Title: Large ribosomal subunit protein bL9 (rplI) in Bordetella pertussis

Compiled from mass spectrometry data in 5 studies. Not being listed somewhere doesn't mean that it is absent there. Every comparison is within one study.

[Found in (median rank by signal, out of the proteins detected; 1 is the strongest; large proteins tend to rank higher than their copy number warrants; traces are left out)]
• cultured cells	no. 100 of 1500 (4 studies, 38 to 200)

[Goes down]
• Bordetella pertussis Tohama I cultured in Steiner-Scholte medium; hfq deletion vs wild type, both in iron-depleted medium: 1.7× (n=4)
• Bordetella pertussis Tohama I cultured in Steiner-Scholte medium; iron-depleted vs iron-replete medium, hfq mutant: 2.1× (n=4)
• TCA-precipitated culture supernatant of Bordetella pertussis Tohama I grown in Stainer-Scholte medium; JN1 rplN 5'-UTR mutant vs wild type: 3.9× (n=3)
• Bordetella pertussis Tohama I cells from batch bioreactor cultures in chemically defined Stainer-Scholte-derived medium; 18 h 45 min vs 12 h of batch culture: 1.5× (n=3)